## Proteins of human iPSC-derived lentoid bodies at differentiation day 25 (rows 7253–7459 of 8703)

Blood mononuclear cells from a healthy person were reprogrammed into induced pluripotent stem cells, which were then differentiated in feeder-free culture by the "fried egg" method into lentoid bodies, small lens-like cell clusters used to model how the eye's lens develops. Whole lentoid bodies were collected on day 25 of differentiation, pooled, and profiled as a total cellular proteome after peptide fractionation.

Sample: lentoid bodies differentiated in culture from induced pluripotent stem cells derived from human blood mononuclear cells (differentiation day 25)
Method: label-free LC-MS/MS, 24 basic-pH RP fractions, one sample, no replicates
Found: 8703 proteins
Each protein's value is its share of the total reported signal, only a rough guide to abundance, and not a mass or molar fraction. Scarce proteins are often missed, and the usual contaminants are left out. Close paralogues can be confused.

| symbol | protein | share (ppm) |
| --- | --- | --- |
| TRAF3IP1 | TRAF3-interacting protein 1 | 2.4 |
| OFD1 | Centriole and centriolar satellite protein OFD1 | 2.4 |
| ST6GALNAC3 | Alpha-N-acetylgalactosaminide alpha-2,6-sialyltransferase 3 | 2.4 |
| FBXO4 | F-box only protein 4 | 2.4 |
| TMEM45A | Transmembrane protein 45A | 2.4 |
| NCAPH2 | Condensin-2 complex subunit H2 | 2.4 |
| LNX2 | Ligand of Numb protein X 2 | 2.4 |
| MAD2L1BP | MAD2L1-binding protein | 2.3 |
| TMEM231 | Transmembrane protein 231 | 2.3 |
| PYGO2 | Pygopus homolog 2 | 2.3 |
| LETMD1 | LETM1 domain-containing protein 1 | 2.3 |
| JMY | Junction-mediating and -regulatory protein | 2.3 |
| TMEM260 | Protein O-mannosyl-transferase TMEM260 | 2.3 |
| FHOD3 | FH1/FH2 domain-containing protein 3 | 2.3 |
| REST | RE1-silencing transcription factor | 2.3 |
| SCIN | Scinderin | 2.3 |
| DTD2 | D-aminoacyl-tRNA deacylase 2 | 2.3 |
| ZNF646 | Zinc finger protein 646 | 2.3 |
| PDZD2 | PDZ domain-containing protein 2 | 2.3 |
| AGPAT2 | 1-acyl-sn-glycerol-3-phosphate acyltransferase beta | 2.3 |
| DUS1L | tRNA-dihydrouridine(16/17) synthase [NAD(P)(+)]-like | 2.3 |
| ENPP4 | Bis(5'-adenosyl)-triphosphatase ENPP4 | 2.3 |
| PLEKHJ1 | Pleckstrin homology domain-containing family J member 1 | 2.3 |
| ZNF511 | Zinc finger protein 511 | 2.3 |
| FOXP1 | Forkhead box protein P1 | 2.3 |
| PELI1 | E3 ubiquitin-protein ligase pellino homolog 1 | 2.3 |
| OSBPL6 | Oxysterol-binding protein-related protein 6 | 2.3 |
| CYLD | Ubiquitin carboxyl-terminal hydrolase CYLD | 2.3 |
| ATP13A3 | Polyamine-transporting ATPase 13A3 | 2.3 |
| BCOR | BCL-6 corepressor | 2.3 |
| SLC35F2 | Solute carrier family 35 member F2 | 2.3 |
| CDKN2AIPNL | CDKN2AIP N-terminal-like protein | 2.3 |
| ARHGAP19 | Rho GTPase-activating protein 19 | 2.3 |
| MRPL42 | Large ribosomal subunit protein mL42 | 2.3 |
| PCDH1 | Protocadherin-1 | 2.3 |
| CYB5R4 | Cytochrome b5 reductase 4 | 2.3 |
| CCDC117 | Coiled-coil domain-containing protein 117 | 2.3 |
| ZMYM1 | Zinc finger MYM-type protein 1 | 2.3 |
| ZNF317 | Zinc finger protein 317 | 2.3 |
| CES2 | Cocaine esterase | 2.3 |
| SFXN2 | Sideroflexin-2 | 2.3 |
| ZNF195 | Zinc finger protein 195 | 2.3 |
| BICD1 | Protein bicaudal D homolog 1 | 2.3 |
| ACOX2 | Peroxisomal acyl-coenzyme A oxidase 2 | 2.3 |
| MARS2 | Methionine--tRNA ligase, mitochondrial | 2.3 |
| SOS2 | Son of sevenless homolog 2 | 2.3 |
| TTC19 | Tetratricopeptide repeat protein 19, mitochondrial | 2.3 |
| FAM111A | Serine protease FAM111A | 2.3 |
| FBXL19 | F-box/LRR-repeat protein 19 | 2.3 |
| CDK11A | Cyclin-dependent kinase 11A | 2.3 |
| MRGBP | MRG/MORF4L-binding protein | 2.3 |
| ZBTB8OS | Protein archease | 2.3 |
| ASB1 | Ankyrin repeat and SOCS box protein 1 | 2.3 |
| TRIM46 | Tripartite motif-containing protein 46 | 2.3 |
| CCNL2 | Cyclin-L2 | 2.3 |
| MTRR | Methionine synthase reductase | 2.3 |
| WWOX | WW domain-containing oxidoreductase | 2.3 |
| ALKBH3 | Alpha-ketoglutarate-dependent dioxygenase alkB homolog 3 | 2.3 |
| ACKR3 | Atypical chemokine receptor 3 | 2.3 |
| TEFM | Transcription elongation factor, mitochondrial | 2.3 |
| CFH | Complement factor H | 2.3 |
| CCDC85C | Coiled-coil domain-containing protein 85C | 2.3 |
| SKA3 | Spindle and kinetochore-associated protein 3 | 2.3 |
| MMS22L | Protein MMS22-like | 2.2 |
| PCGF1 | Polycomb group RING finger protein 1 | 2.2 |
| SH2D3C | SH2 domain-containing protein 3C | 2.2 |
| AP1M2 | AP-1 complex subunit mu-2 | 2.2 |
| PRODH | Proline dehydrogenase 1, mitochondrial | 2.2 |
| NOL12 | Nucleolar protein 12 | 2.2 |
| MUC16 | Mucin-16 | 2.2 |
| SNAP47 | Synaptosomal-associated protein 47 | 2.2 |
| KMT2C | Histone-lysine N-methyltransferase 2C | 2.2 |
| ZNF395 | Zinc finger protein 395 | 2.2 |
| MSX2 | Homeobox protein MSX-2 | 2.2 |
| SFXN5 | Sideroflexin-5 | 2.2 |
| RCE1 | CAAX prenyl protease 2 | 2.2 |
| DTNBP1 | Dysbindin | 2.2 |
| GEMIN7 | Gem-associated protein 7 | 2.2 |
| SEPSECS | O-phosphoseryl-tRNA(Sec) selenium transferase | 2.2 |
| KCTD9 | BTB/POZ domain-containing protein KCTD9 | 2.2 |
| FAM53C | Protein FAM53C | 2.2 |
| SLC35A3 | UDP-N-acetylglucosamine transporter | 2.2 |
| CDH10 | Cadherin-10 | 2.2 |
| CEP55 | Centrosomal protein of 55 kDa | 2.2 |
| RAB33A | Ras-related protein Rab-33A | 2.2 |
| JMJD4 | 2-oxoglutarate and iron-dependent oxygenase JMJD4 | 2.2 |
| SEC14L1 | SEC14-like protein 1 | 2.2 |
| ABHD6 | Monoacylglycerol lipase ABHD6 | 2.2 |
| SAV1 | Protein salvador homolog 1 | 2.2 |
| ZNRF1 | E3 ubiquitin-protein ligase ZNRF1 | 2.2 |
| TCF7L2 | Transcription factor 7-like 2 | 2.2 |
| ACYP2 | Acylphosphatase-2 | 2.2 |
| ENPP2 | Autotaxin | 2.2 |
| NKIRAS1 | NF-kappa-B inhibitor-interacting Ras-like protein 1 | 2.2 |
| GON4L | GON-4-like protein | 2.2 |
| PARP10 | Protein mono-ADP-ribosyltransferase PARP10 | 2.2 |
| PDE1C | Dual specificity calcium/calmodulin-dependent 3',5'-cyclic nucleotide phosphodiesterase 1C | 2.2 |
| TRIM44 | Tripartite motif-containing protein 44 | 2.2 |
| CPEB4 | Cytoplasmic polyadenylation element-binding protein 4 | 2.2 |
| RALGPS2 | Ras-specific guanine nucleotide-releasing factor RalGPS2 | 2.2 |
| MTNAP1 | Mitochondrial nucleoid-associated protein 1 | 2.2 |
| ADGRG6 | Adhesion G-protein coupled receptor G6 | 2.2 |
| ABHD17B | Alpha/beta hydrolase domain-containing protein 17B | 2.2 |
| IDS | Iduronate 2-sulfatase | 2.2 |
| DUSP6 | Dual specificity protein phosphatase 6 | 2.2 |
| PUSL1 | tRNA pseudouridine synthase-like 1 | 2.2 |
| HDAC10 | Polyamine deacetylase HDAC10 | 2.2 |
| STK40 | Serine/threonine-protein kinase 40 | 2.2 |
| SP6 | Transcription factor Sp6 | 2.2 |
| DNAJC14 | DnaJ homolog subfamily C member 14 | 2.2 |
| PUS3 | tRNA pseudouridine(38/39) synthase | 2.2 |
| UGCG | Ceramide glucosyltransferase | 2.2 |
| SOX11/SOX4 | Transcription factor SOX-11 | 2.2 |
| HLCS | Biotin--protein ligase | 2.2 |
| SPIRE1 | Protein spire homolog 1 | 2.2 |
| NUDT12 | NAD-capped RNA hydrolase NUDT12 | 2.2 |
| PLEKHA6 | Pleckstrin homology domain-containing family A member 6 | 2.2 |
| DPH3 | Diphthamide biosynthesis protein 3 | 2.2 |
| DSCC1 | Sister chromatid cohesion protein DCC1 | 2.2 |
| ZNF460 | Zinc finger protein 460 | 2.2 |
| LIPE | Hormone-sensitive lipase | 2.2 |
| PPP1R9A | Neurabin-1 | 2.2 |
| PLA2R1 | Secretory phospholipase A2 receptor | 2.2 |
| DSN1 | Kinetochore-associated protein DSN1 homolog | 2.2 |
| DCDC2 | Doublecortin domain-containing protein 2 | 2.2 |
| ARHGAP21 | Rho GTPase-activating protein 21 | 2.2 |
| USP9Y | Ubiquitin carboxyl-terminal hydrolase 9Y | 2.2 |
| DPYSL5 | Dihydropyrimidinase-related protein 5 | 2.2 |
| DMWD | Dystrophia myotonica WD repeat-containing protein | 2.2 |
| MIER1 | Mesoderm induction early response protein 1 | 2.2 |
| AGMAT | Guanidino acid hydrolase, mitochondrial | 2.2 |
| FOXO1 | Forkhead box protein O1 | 2.2 |
| MED7 | Mediator of RNA polymerase II transcription subunit 7 | 2.2 |
| DOP1A | Protein DOP1A | 2.2 |
| SMPDL3A | Cyclic GMP-AMP phosphodiesterase SMPDL3A | 2.2 |
| KCTD20 | BTB/POZ domain-containing protein KCTD20 | 2.2 |
| SELENOS | Selenoprotein S | 2.2 |
| NBR1 | Next to BRCA1 gene 1 protein | 2.2 |
| POMT2 | Protein O-mannosyl-transferase 2 | 2.2 |
| IGFBP4 | Insulin-like growth factor-binding protein 4 | 2.1 |
| EPS8L1 | Epidermal growth factor receptor kinase substrate 8-like protein 1 | 2.1 |
| AGPAT3 | 1-acyl-sn-glycerol-3-phosphate acyltransferase gamma | 2.1 |
| LZTS2 | Leucine zipper putative tumor suppressor 2 | 2.1 |
| SCYL3 | Protein-associating with the carboxyl-terminal domain of ezrin | 2.1 |
| WEE1 | Wee1-like protein kinase | 2.1 |
| MTX3 | Metaxin-3 | 2.1 |
| FAIM | Fas apoptotic inhibitory molecule 1 | 2.1 |
| RSL24D1 | Probable ribosome biogenesis protein RLP24 | 2.1 |
| BSCL2 | Seipin | 2.1 |
| BMPR2 | Bone morphogenetic protein receptor type-2 | 2.1 |
| MTSS2 | Protein MTSS 2 | 2.1 |
| VEGFA | Vascular endothelial growth factor A, long form | 2.1 |
| TOPBP1 | DNA topoisomerase 2-binding protein 1 | 2.1 |
| ZNF302 | Zinc finger protein 302 | 2.1 |
| PWWP2A | PWWP domain-containing protein 2A | 2.1 |
| EMILIN3 | EMILIN-3 | 2.1 |
| NLGN2 | Neuroligin-2 | 2.1 |
| KDM8 | Bifunctional peptidase and arginyl-hydroxylase JMJD5 | 2.1 |
| KDM6B | Lysine-specific demethylase 6B | 2.1 |
| GMEB1 | Glucocorticoid modulatory element-binding protein 1 | 2.1 |
| ZHX1 | Zinc fingers and homeoboxes protein 1 | 2.1 |
| TOP3A | DNA topoisomerase 3-alpha | 2.1 |
| DENND11 | DENN domain-containing protein 11 | 2.1 |
| SLC25A44 | Solute carrier family 25 member 44 | 2.1 |
| HAUS1 | HAUS augmin-like complex subunit 1 | 2.1 |
| IRAK3 | Interleukin-1 receptor-associated kinase 3 | 2.1 |
| ZFAND5 | AN1-type zinc finger protein 5 | 2.1 |
| CDC42SE2 | CDC42 small effector protein 2 | 2.1 |
| ZBTB11 | Zinc finger and BTB domain-containing protein 11 | 2.1 |
| ATG14 | Beclin 1-associated autophagy-related key regulator | 2.1 |
| VAMP8 | Vesicle-associated membrane protein 8 | 2.1 |
| GLDC | Glycine dehydrogenase (decarboxylating), mitochondrial | 2.1 |
| RNPC3 | RNA-binding region-containing protein 3 | 2.1 |
| POLR2K | DNA-directed RNA polymerases I, II, and III subunit RPABC4 | 2.1 |
| ST6GAL2 | Beta-galactoside alpha-2,6-sialyltransferase 2 | 2.1 |
| SCAPER | S phase cyclin A-associated protein in the endoplasmic reticulum | 2.1 |
| ZNF219 | Zinc finger protein 219 | 2.1 |
| DIS3L | DIS3-like exonuclease 1 | 2.1 |
| RIN3 | Ras and Rab interactor 3 | 2.1 |
| PJA1 | E3 ubiquitin-protein ligase Praja-1 | 2.1 |
| JPH2 | Junctophilin-2 | 2.1 |
| STARD7 | StAR-related lipid transfer protein 7, mitochondrial | 2.1 |
| CHEK1 | Serine/threonine-protein kinase Chk1 | 2.1 |
| MUL1 | Mitochondrial ubiquitin ligase activator of NFKB 1 | 2.1 |
| CA5B | Carbonic anhydrase 5B, mitochondrial | 2.1 |
| DKK3 | Dickkopf-related protein 3 | 2.1 |
| ALG13 | UDP-N-acetylglucosamine transferase subunit ALG13 | 2.1 |
| MFSD1 | Lysosomal dipeptide transporter MFSD1 | 2.1 |
| CEACAM1 | Cell adhesion molecule CEACAM1 | 2.1 |
| TMCC1 | Transmembrane and coiled-coil domains protein 1 | 2.1 |
| ALOX15B | Polyunsaturated fatty acid lipoxygenase ALOX15B | 2 |
| ILRUN | Protein ILRUN | 2 |
| SLC25A17 | Peroxisomal membrane protein PMP34 | 2 |
| MEOX1 | Homeobox protein MOX-1 | 2 |
| EEIG1 | Early estrogen-induced gene 1 protein | 2 |
| ZDHHC20 | Palmitoyltransferase ZDHHC20 | 2 |
| ZNF667 | Zinc finger protein 667 | 2 |
| TFDP1 | Transcription factor Dp-1 | 2 |
| RNF138 | E3 ubiquitin-protein ligase RNF138 | 2 |
| ZFYVE21 | Zinc finger FYVE domain-containing protein 21 | 2 |
| CNEP1R1 | Nuclear envelope phosphatase-regulatory subunit 1 | 2 |
| HEMK2 | Methyltransferase HEMK2 | 2 |
| MRNIP | MRN complex-interacting protein | 2 |
| PRKAR1B | cAMP-dependent protein kinase type I-beta regulatory subunit | 2 |
| BMP5 | Bone morphogenetic protein 5 | 2 |
| TRPC4AP | Short transient receptor potential channel 4-associated protein | 2 |
| ZNF358 | Zinc finger protein 358 | 2 |